TCP1, Uncharacterized protein in Cavia porcellus

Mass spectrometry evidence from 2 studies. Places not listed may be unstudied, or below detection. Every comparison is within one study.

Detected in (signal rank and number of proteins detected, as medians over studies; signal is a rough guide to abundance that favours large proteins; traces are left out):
* retina | #180 of 6600 (1 study)
* sclera | #270 of 6100 (1 study)
* choroid | #330 of 6700 (1 study)
* cochlea | #320 of 1300 (1 study)